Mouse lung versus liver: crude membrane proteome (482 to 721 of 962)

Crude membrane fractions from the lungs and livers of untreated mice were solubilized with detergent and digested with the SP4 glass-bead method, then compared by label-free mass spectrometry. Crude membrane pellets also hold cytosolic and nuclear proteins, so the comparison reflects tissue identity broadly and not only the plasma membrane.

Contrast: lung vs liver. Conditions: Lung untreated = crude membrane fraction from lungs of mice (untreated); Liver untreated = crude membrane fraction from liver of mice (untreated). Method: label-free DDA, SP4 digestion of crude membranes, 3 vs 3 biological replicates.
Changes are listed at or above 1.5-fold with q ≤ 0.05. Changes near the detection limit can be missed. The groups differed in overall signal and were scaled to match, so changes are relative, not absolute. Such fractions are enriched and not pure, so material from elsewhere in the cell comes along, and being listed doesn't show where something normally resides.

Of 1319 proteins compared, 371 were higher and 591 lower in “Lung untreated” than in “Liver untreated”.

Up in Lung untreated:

| gene | protein name | fold change | same direction in |
| --- | --- | --- | --- |
| Mvp | Major vault protein | 5.2x | 3/3 |
| Skint9 | Selection and upkeep of intraepithelial T-cells protein 9 | 5.2x | 3/3 |
| Prkar1a | cAMP-dependent protein kinase type I-alpha regulatory subunit | 5.2x | 3/3 |
| Arhgdib | Rho GDP-dissociation inhibitor 2 | 5.1x | 2/2 |
| Capzb | F-actin-capping protein subunit beta | 5.1x | 3/3 |
| Flnb | Filamin-B | 5.1x | 3/3 |
| Scamp3 | Secretory carrier-associated membrane protein 3 | 5.1x | 3/3 |
| Scamp1 | Secretory carrier-associated membrane protein 1 | 5x | 3/3 |
| Arpc4 | Actin-related protein 2/3 complex subunit 4 | 5x | 2/2 |
| Clic4 | Chloride intracellular channel protein 4 | 5x | 3/3 |
| Trim28 | Transcription intermediary factor 1-beta | 5x | 3/3 |
| M6pr | Cation-dependent mannose-6-phosphate receptor | 5x | 3/3 |
| Sec11a | Signal peptidase complex catalytic subunit SEC11A | 4.9x | 3/3 |
| Rap1b | Ras-related protein Rap-1b | 4.9x | 3/3 |
| Myl6 | Myosin light polypeptide 6 | 4.9x | 3/3 |
| Srsf2 | Serine/arginine-rich splicing factor 2 | 4.8x | 3/3 |
| Sh3bgrl3 | SH3 domain-binding glutamic acid-rich-like protein 3 | 4.8x | 3/3 |
| Apoa4 | Apolipoprotein A-IV | 4.8x | 3/3 |
| Ifitm3 | Interferon-induced transmembrane protein 3 | 4.7x | 3/3 |
| Hnrnpr | Heterogeneous nuclear ribonucleoprotein Q | 4.7x | 3/3 |
| Ruvbl1 | RuvB-like 1 | 4.7x | 3/3 |
| Hnrnpm | Heterogeneous nuclear ribonucleoprotein M | 4.7x | 3/3 |
| Macf1 | Microtubule-actin cross-linking factor 1, isoforms 1/2/3/4 | 4.6x | 3/3 |
| Get3 | ATPase GET3 | 4.6x | 3/3 |
| Srsf3 | Serine/arginine-rich splicing factor 3 | 4.6x | 3/3 |
| Kras | GTPase KRas | 4.6x | 3/3 |
| Gimap8 | GTPase IMAP family member 8 | 4.5x | 2/2 |
| Rac1/Rac3 | Ras-related C3 botulinum toxin substrate 1 | 4.5x | 3/3 |
| Slc25a12 | Electrogenic aspartate/glutamate antiporter SLC25A12, mitochondrial | 4.5x | 3/3 |
| Copb1 | Coatomer subunit beta | 4.5x | 3/3 |
| Copa | Coatomer subunit alpha | 4.5x | 3/3 |
| Gnb2 | Guanine nucleotide-binding protein G(I)/G(S)/G(T) subunit beta-2 | 4.5x | 3/3 |
| Vps35 | Vacuolar protein sorting-associated protein 35 | 4.4x | 3/3 |
| Rab11b/Rab11a | Ras-related protein Rab-11B | 4.4x | 3/3 |
| Nap1l1 | Nucleosome assembly protein 1-like 1 | 4.4x | 3/3 |
| Hnrnpl | Heterogeneous nuclear ribonucleoprotein L | 4.4x | 3/3 |
| Plg | Plasminogen | 4.4x | 3/3 |
| Nid1 | Nidogen-1 | 4.4x | 3/3 |
| Ddx1 | ATP-dependent RNA helicase DDX1 | 4.3x | 3/3 |
| Capns1 | Calpain small subunit 1 | 4.3x | 3/3 |
| Srsf1 | Serine/arginine-rich splicing factor 1 | 4.3x | 3/3 |
| Rab2a | Ras-related protein Rab-2A | 4.2x | 3/3 |
| Atp2a2 | Sarcoplasmic/endoplasmic reticulum calcium ATPase 2 | 4.2x | 3/3 |
| Rab6a | Ras-related protein Rab-6A | 4.2x | 3/3 |
| Ywhaq | 14-3-3 protein theta | 4.2x | 3/3 |
| Cald1 | Caldesmon 1 | 4.2x | 3/3 |
| Ctnna1 | Catenin alpha-1 | 4.2x | 3/3 |
| Psmd8 | 26S proteasome non-ATPase regulatory subunit 8 | 4.1x | 3/3 |
| Abcc3 | ATP-binding cassette sub-family C member 3 | 3.9x | 3/3 |
| Arf1/Arf3/Arf2 | ADP-ribosylation factor 1 | 3.9x | 3/3 |
| Npc1 | NPC intracellular cholesterol transporter 1 | 3.9x | 3/3 |
| Tm9sf2 | Transmembrane 9 superfamily member 2 | 3.9x | 3/3 |
| Stx12 | Syntaxin-12 | 3.9x | 3/3 |
| Adam8/Agrp | Disintegrin and metalloproteinase domain-containing protein 8 | 3.9x | 3/3 |
| Emc2 | ER membrane protein complex subunit 2 | 3.9x | 3/3 |
| Plin3 | Perilipin-3 | 3.9x | 3/3 |
| Hsd17b11 | Estradiol 17-beta-dehydrogenase 11 | 3.9x | 3/3 |
| Pacsin2 | Protein kinase C and casein kinase substrate in neurons protein 2 | 3.8x | 3/3 |
| Stat1 | Signal transducer and activator of transcription 1 | 3.7x | 3/3 |
| Dad1 | Dolichyl-diphosphooligosaccharide--protein glycosyltransferase subunit DAD1 | 3.7x | 3/3 |
| Bcap29 | B-cell receptor-associated protein 29 | 3.7x | 3/3 |
| H1-2 | Histone H1.2 | 3.7x | 3/3 |
| Canx | Calnexin | 3.7x | 3/3 |
| Tm9sf4 | Transmembrane 9 superfamily member 4 | 3.7x | 2/2 |
| Os9 | Protein OS-9 | 3.7x | 3/3 |
| Spata45 | Spermatogenesis-associated protein 45 | 3.7x | 3/3 |
| Hnrnpa3 | Heterogeneous nuclear ribonucleoprotein A3 | 3.6x | 3/3 |
| Snx2 | Sorting nexin-2 | 3.6x | 3/3 |
| Tuba1b | Tubulin alpha-1B chain | 3.6x | 3/3 |
| Alcam | CD166 antigen | 3.6x | 3/3 |
| Cp | Ceruloplasmin | 3.5x | 3/3 |
| Tapbp | Tapasin | 3.5x | 3/3 |
| Hnrnpa2b1 | Heterogeneous nuclear ribonucleoproteins A2/B1 | 3.5x | 3/3 |
| Tpd52 | Tumor protein D52 | 3.5x | 3/3 |
| Snx6 | Sorting nexin-6 | 3.4x | 3/3 |
| Lgals1 | Galectin-1 | 3.4x | 3/3 |
| Psmb10 | Proteasome subunit beta type-10 | 3.4x | 3/3 |
| Emc1 | ER membrane protein complex subunit 1 | 3.4x | 3/3 |
| Selenof | Selenoprotein F | 3.3x | 2/2 |
| Hnrnpab | Heterogeneous nuclear ribonucleoprotein A/B | 3.3x | 3/3 |
| Lima1 | LIM domain and actin-binding protein 1 | 3.3x | 3/3 |
| Gpr4 | G-protein coupled receptor 4 | 3.3x | 3/3 |
| Tubb4b | Tubulin beta-4B chain | 3.2x | 3/3 |
| Atp6v1e1 | V-type proton ATPase subunit E 1 | 3.2x | 3/3 |
| Apmap | Adipocyte plasma membrane-associated protein | 3.2x | 3/3 |
| Apoa2 | Apolipoprotein A-II | 3.2x | 3/3 |
| Fus | RNA-binding protein FUS | 3.2x | 3/3 |
| Cdc42 | Cell division control protein 42 homolog | 3.2x | 3/3 |
| Stim1 | Stromal interaction molecule 1 | 3.1x | 3/3 |
| Psmd11 | 26S proteasome non-ATPase regulatory subunit 11 | 3.1x | 3/3 |
| Tgm2 | Protein-glutamine gamma-glutamyltransferase 2 | 3.1x | 3/3 |

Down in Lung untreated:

| gene | description | fold change | same direction in |
| --- | --- | --- | --- |
| Spr | Sepiapterin reductase | 4.8x | 3/3 |
| Fra10ac1 | Protein FRA10AC1 homolog | 4.7x | 3/3 |
| Or5p51 | Olfactory receptor 5P51 | 4.7x | 3/3 |
| Scn9a | Sodium channel protein type 9 subunit alpha | 4.7x | 3/3 |
| Acsl5 | Long-chain-fatty-acid--CoA ligase 5 | 4.7x | 3/3 |
| Fkbp2 | Peptidyl-prolyl cis-trans isomerase FKBP2 | 4.6x | 3/3 |
| Hdlbp | Vigilin | 4.5x | 3/3 |
| Ndufa13 | NADH dehydrogenase [ubiquinone] 1 alpha subcomplex subunit 13 | 4.5x | 3/3 |
| Gpx6 | Glutathione peroxidase 6 | 4.5x | 3/3 |
| Gc | Vitamin D-binding protein | 4.4x | 3/3 |
| Akt3 | RAC-gamma serine/threonine-protein kinase | 4.4x | 3/3 |
| Hsd17b10 | 3-hydroxyacyl-CoA dehydrogenase type-2 | 4.4x | 3/3 |
| Aldh3a2 | Aldehyde dehydrogenase family 3 member A2 | 4.4x | 3/3 |
| Tkt | Transketolase | 4.4x | 3/3 |
| Pdia4 | Protein disulfide-isomerase A4 | 4.3x | 3/3 |
| Gapdh | Glyceraldehyde-3-phosphate dehydrogenase | 4.3x | 3/3 |
| Rpl8 | Large ribosomal subunit protein uL2 | 4.3x | 3/3 |
| Ecrg4 | Augurin | 4.3x | 3/3 |
| Col26a1 | Collagen alpha-1(XXVI) chain | 4.2x | 3/3 |
| Reep6 | Receptor expression-enhancing protein 6 | 4.2x | 3/3 |
| Ces3a | Carboxylesterase 3A | 4.2x | 3/3 |
| Mxd4 | Max dimerization protein 4 | 4.2x | 3/3 |
| Ndufb1 | NADH dehydrogenase [ubiquinone] 1 beta subcomplex subunit 1 | 4.1x | 3/3 |
| Gstm3 | Glutathione S-transferase Mu 3 | 4.1x | 3/3 |
| Cstf2t | Cleavage stimulation factor subunit 2 tau variant | 4.1x | 2/2 |
| Depdc5 | GATOR1 complex protein DEPDC5 | 4.1x | 3/3 |
| Rps21 | Small ribosomal subunit protein eS21 | 4.1x | 3/3 |
| Ndufb9 | NADH dehydrogenase [ubiquinone] 1 beta subcomplex subunit 9 | 4x | 3/3 |
| Ndufb7 | NADH dehydrogenase [ubiquinone] 1 beta subcomplex subunit 7 | 4x | 3/3 |
| Mpc2 | Mitochondrial pyruvate carrier 2 | 4x | 3/3 |
| Cmpk1 | UMP-CMP kinase | 4x | 3/3 |
| Ndufb10 | NADH dehydrogenase [ubiquinone] 1 beta subcomplex subunit 10 | 3.9x | 3/3 |
| Chit1 | Chitotriosidase-1 | 3.9x | 3/3 |
| Cyb5b | Cytochrome b5 type B | 3.9x | 3/3 |
| Gpi | Glucose-6-phosphate isomerase | 3.9x | 3/3 |
| Tspo | Translocator protein | 3.8x | 2/2 |
| Cd302 | CD302 antigen | 3.8x | 2/2 |
| Acsl1 | Long-chain-fatty-acid--CoA ligase 1 | 3.8x | 3/3 |
| Ube2v2 | Ubiquitin-conjugating enzyme E2 variant 2 | 3.8x | 3/3 |
| Gpx1 | Glutathione peroxidase 1 | 3.8x | 3/3 |
| Rpl10/Rpl10l | Large ribosomal subunit protein uL16 | 3.8x | 3/3 |
| Rplp1 | Large ribosomal subunit protein P1 | 3.8x | 3/3 |
| Prdx2 | Peroxiredoxin-2 | 3.8x | 3/3 |
| Mafb | Transcription factor MafB | 3.7x | 3/3 |
| Rpl14 | Large ribosomal subunit protein eL14 | 3.7x | 3/3 |
| Fech/Hrh3 | Ferrochelatase, mitochondrial | 3.7x | 3/3 |
| Gstp1/Gstp2 | Glutathione S-transferase P 1 | 3.7x | 3/3 |
| Ces1d | Carboxylesterase 1D | 3.6x | 3/3 |
| Selenbp1/Selenbp2 | Methanethiol oxidase | 3.6x | 3/3 |
| Naaladl1 | Aminopeptidase NAALADL1 | 3.6x | 3/3 |
| Chchd2 | Coiled-coil-helix-coiled-coil-helix domain-containing protein 2 | 3.6x | 2/2 |
| Mavs | Mitochondrial antiviral-signaling protein | 3.5x | 3/3 |
| Nherf1 | Na(+)/H(+) exchange regulatory cofactor NHE-RF1 | 3.5x | 3/3 |
| Ndufb4 | NADH dehydrogenase [ubiquinone] 1 beta subcomplex subunit 4 | 3.5x | 3/3 |
| Lman1 | Protein ERGIC-53 | 3.4x | 3/3 |
| Gstk1 | Glutathione S-transferase kappa 1 | 3.4x | 3/3 |
| Rpl23 | Large ribosomal subunit protein uL14 | 3.4x | 3/3 |
| Tecr | Very-long-chain enoyl-CoA reductase | 3.3x | 3/3 |
| Park7 | Parkinson disease protein 7 homolog | 3.3x | 3/3 |
| Sec23a | Protein transport protein Sec23A | 3.3x | 3/3 |
| Rpsa | Small ribosomal subunit protein uS2 | 3.3x | 3/3 |
| Etnppl | Ethanolamine-phosphate phospho-lyase | 3.3x | 3/3 |
| Rps12 | Small ribosomal subunit protein eS12 | 3.2x | 3/3 |
| Ppia | Peptidyl-prolyl cis-trans isomerase A | 3.2x | 3/3 |
| Ndufa5 | NADH dehydrogenase [ubiquinone] 1 alpha subcomplex subunit 5 | 3.2x | 3/3 |
| Mtarc2 | Mitochondrial amidoxime reducing component 2 | 3.2x | 3/3 |
| Rps24 | Small ribosomal subunit protein eS24 | 3.2x | 3/3 |
| Nle1 | Notchless protein homolog 1 | 3.1x | 3/3 |
| Aldh16a1 | Aldehyde dehydrogenase family 16 member A1 | 3.1x | 2/2 |
| Aox3 | Aldehyde oxidase 3 | 3.1x | 3/3 |
| Nol11 | Nucleolar protein 11 | 3.1x | 3/3 |
| Cox6c | Cytochrome c oxidase subunit 6C | 3.1x | 3/3 |
| Ldha | L-lactate dehydrogenase A chain | 3.1x | 3/3 |
| Rpl24 | Large ribosomal subunit protein eL24 | 3.1x | 3/3 |
| Fasn | Fatty acid synthase | 3.1x | 3/3 |
| Gsta4 | Glutathione S-transferase A4 | 3.1x | 3/3 |
| Asic4 | Acid-sensing ion channel 4 | 3.1x | 3/3 |
| Akirin2 | Akirin-2 | 3.1x | 3/3 |
| Rpl3 | Large ribosomal subunit protein uL3 | 3.1x | 3/3 |
| Majin | Membrane-anchored junction protein | 3x | 3/3 |
| Phb2 | Prohibitin-2 | 3x | 3/3 |
| Cyb5a | Cytochrome b5 | 3x | 3/3 |
| Pth1r | Parathyroid hormone/parathyroid hormone-related peptide receptor | 3x | 3/3 |
| Ndufc2 | NADH dehydrogenase [ubiquinone] 1 subunit C2 | 3x | 3/3 |
| Nsmce1 | Non-structural maintenance of chromosomes element 1 homolog | 3x | 3/3 |
| Nkg7 | Protein NKG7 | 2.9x | 3/3 |
| Mtco2 | Cytochrome c oxidase subunit 2 | 2.9x | 3/3 |
| Cplx3 | Complexin-3 | 2.9x | 3/3 |
| H2ax | Histone H2AX | 2.9x | 3/3 |
| Ndufa2 | NADH dehydrogenase [ubiquinone] 1 alpha subcomplex subunit 2 | 2.9x | 3/3 |

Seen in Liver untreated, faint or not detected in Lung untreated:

| gene name | name | replicates detected |
| --- | --- | --- |
| Glyat | Glycine N-acyltransferase | 3/3 |
| Glyctk | Glycerate kinase | 3/3 |
| Parp6 | Protein mono-ADP-ribosyltransferase PARP6 | 3/3 |
| Prdm15 | PR domain containing 15 | 3/3 |
| Slc6a13 | Sodium- and chloride-dependent GABA transporter 2 | 3/3 |
| Ntf4 | Neurotrophin-4 | 3/3 |
| Kynu | Kynureninase | 3/3 |
| Entpd5 | Ectonucleoside triphosphate diphosphohydrolase 5 | 3/3 |
| Arid3b | AT-rich interaction domain 3B | 3/3 |
| Cnbp | CCHC-type zinc finger nucleic acid binding protein | 3/3 |
| G6pc1 | Glucose-6-phosphatase catalytic subunit 1 | 3/3 |
| Man2b1 | Lysosomal alpha-mannosidase | 3/3 |
| Spz1 | Spermatogenic leucine zipper protein 1 | 3/3 |
| Gk | Glycerol kinase | 3/3 |
| Galk1 | Galactokinase | 3/3 |
| Pan2 | PAN2-PAN3 deadenylation complex catalytic subunit Pan2 | 3/3 |
| Shpk | Sedoheptulokinase | 3/3 |
| Fcgr2 | Low affinity immunoglobulin gamma Fc region receptor II | 3/3 |
| Gjb1 | Gap junction beta-1 protein | 3/3 |
| Kifc1 | Kinesin-like protein KIFC1 | 3/3 |
| Nudt7 | Peroxisomal coenzyme A diphosphatase NUDT7 | 3/3 |
| Naxe | NAD(P)H-hydrate epimerase | 3/3 |
| Nipsnap3b | Protein NipSnap homolog 3B | 3/3 |
| Apob | Apolipoprotein B-100 | 3/3 |
| Abcc6 | ATP-binding cassette sub-family C member 6 | 3/3 |
| Ces2c | Acylcarnitine hydrolase | 3/3 |
| Nme1 | Nucleoside diphosphate kinase A | 3/3 |
| Gpt2 | Alanine aminotransferase 2 | 3/3 |
| Nudt19 | Acyl-coenzyme A diphosphatase NUDT19 | 3/3 |
| Tmem17 | Transmembrane protein 17 | 3/3 |
| Enpp1 | Ectonucleotide pyrophosphatase/phosphodiesterase family member 1 | 3/3 |
| Slc19a1 | Reduced folate transporter | 3/3 |
| Hsd17b7 | 3-keto-steroid reductase/17-beta-hydroxysteroid dehydrogenase 7 | 3/3 |
| Fam120c | Constitutive coactivator of PPAR-gamma-like protein 2 | 3/3 |
| Acot8 | Acyl-coenzyme A thioesterase 8 | 3/3 |
| Ugt1a9 | UDP-glucuronosyltransferase 1A9 | 3/3 |
| Fmo4 | Dimethylaniline monooxygenase [N-oxide-forming] 4 | 3/3 |
| Cfl2 | Cofilin-2 | 3/3 |
| Mug2 | Murinoglobulin-2 | 3/3 |
| Sec24a | Protein transport protein Sec24A | 3/3 |
| Gltpd2 | Glycolipid transfer protein domain-containing protein 2 | 3/3 |
| Ptgr3 | Prostaglandin reductase-3 | 3/3 |
| Ces2g | Carboxylic ester hydrolase | 3/3 |
| Gsta1/Gsta2 | Glutathione S-transferase A1 | 3/3 |
| Taz |  | 3/3 |
| Xylb | Xylulose kinase | 3/3 |
| Atic | Bifunctional purine biosynthesis protein ATIC | 3/3 |
| Cyp7a1 | Cytochrome P450 7A1 | 3/3 |
| Akr1c12 | Aldo-keto reductase a | 3/3 |
| Dhfr | Dihydrofolate reductase | 3/3 |
| Gne | Bifunctional UDP-N-acetylglucosamine 2-epimerase/N-acetylmannosamine kinase | 3/3 |
| Ldlr | Low-density lipoprotein receptor | 3/3 |
| Rad23b | UV excision repair protein RAD23 homolog B | 3/3 |
| Ninj1 | Ninjurin-1 | 3/3 |
| Apoa5 | Apolipoprotein A-V | 3/3 |
| Ufm1 | Ubiquitin-fold modifier 1 | 3/3 |
| Cluh | Clustered mitochondria protein homolog | 3/3 |
| Akr1c20 | Olfactory receptor | 3/3 |
| Cyp2d9 | Cytochrome P450 2D9 | 3/3 |